== Nuclear pore glycoprotein p62 (Nup62) in Rattus norvegicus ==

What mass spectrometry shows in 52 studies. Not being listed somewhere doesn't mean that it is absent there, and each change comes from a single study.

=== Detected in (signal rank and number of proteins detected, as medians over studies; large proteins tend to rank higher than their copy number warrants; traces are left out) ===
* NR8383 macrophages; rank 470 of 1300 (1 study)
* NR8383 cells; rank 1000 of 3700 (2 studies, 370 to 1700)
* heart primordium; rank 1500 of 7200 (1 study)
* PC12 cells; rank 1100 of 3600 (3 studies, 1000 to 1800)
* INS-1 832/13 cells; rank 1000 of 3200 (1 study)
* astrocytes; rank 1200 of 3700 (1 study)
* cardiomyocytes; rank 1300 of 4000 (3 studies, 1200 to 3400)
* cultured neuronal cells; rank 1600 of 6300 (1 study)
* atrial cardiomyocytes; rank 1400 of 4400 (1 study)
* spleen; rank 1100 of 2600 (1 study)
* primitive heart tube; rank 1800 of 7100 (1 study)
* cortical neurons; rank 1500 of 4700 (1 study)
* INS-1E cells; rank 2000 of 6300 (2 studies, 1600 to 2300)
* cardiac fibroblasts; rank 1400 of 2800 (1 study)
* neurointermediate lobe of pituitary; rank 2300 of 7400 (2 studies, 2100 to 2500)
* spermatocytes; rank 1900 of 4300 (1 study)
* testis; rank 1600 of 3000 (4 studies, 1400 to 2700)
* thymus; rank 1800 of 3800 (1 study)
* spermatids; rank 1900 of 4200 (1 study)
* bone marrow mesenchymal stromal cells; rank 2600 of 7300 (1 study)
* RCS cells; rank 1800 of 3400 (1 study)
* INS-1 cells; rank 2400 of 5000 (1 study)
* submandibular gland; rank 2300 of 4700 (1 study)
* glomerulus; rank 2700 of 6200 (1 study)
* lateral septum; rank 2100 of 3800 (1 study)
* heart; rank 2500 of 5400 (4 studies, 660 to 3900)
* prostate; rank 2100 of 3900 (1 study)
* lung; rank 2600 of 5100 (1 study)
* liver; rank 2400 of 4300 (4 studies, 2200 to 2800)
* kidney; rank 3200 of 7300 (3 studies, 2900 to 3200)
* trigeminal ganglion; rank 2700 of 4800 (1 study)
* medial prefrontal cortex; rank 2700 of 4500 (1 study)
* right atrium; rank 3100 of 5700 (1 study)
* left atrium; rank 3100 of 5600 (1 study)
* kidney tubules; rank 3200 of 5900 (1 study)
* frontal cortex; rank 3500 of 6700 (1 study)
* left ventricle; rank 3200 of 5400 (1 study)
* right ventricle; rank 3200 of 5300 (1 study)
* hippocampus; rank 3800 of 6800 (4 studies, 3300 to 5100)
* spinal cord; rank 3800 of 5500 (2 studies, 3400 to 4200)

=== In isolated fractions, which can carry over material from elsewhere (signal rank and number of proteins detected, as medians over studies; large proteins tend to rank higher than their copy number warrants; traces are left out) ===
* INS-1E cells, nucleus; rank 480 of 9300 (1 study)
* spermatids, manchette; rank 450 of 1700 (1 study)
* INS-1E cells, cytoplasm; rank 1400 of 6800 (1 study)

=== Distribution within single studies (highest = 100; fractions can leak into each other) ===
* fractions of INS-1E cells: nucleus 100, cytoplasm 17, whole 9, membranes 1

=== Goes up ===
* morphine (10 mg/kg daily, 10 days) vs saline control — liver microsomal fraction of adult male Wistar rats — 2.1-fold (n=3)

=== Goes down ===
* ATG5 knockout vs wild type — rat PC12 cells (total cell lysate) — 1.6-fold (n=3)

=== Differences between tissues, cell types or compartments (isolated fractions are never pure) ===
* membrane fraction vs total lysate — Rattus norvegicus INS-1E cells — 7.1-fold lower (n=3)
* nucleus vs total lysate — Rattus norvegicus INS-1E cells — 10-fold higher (n=3)
* leg muscle vs kidney — Rattus norvegicus — 1.7-fold higher (n=4)
* testis vs liver, both fresh frozen — Rattus norvegicus — 5.2-fold higher (n=4)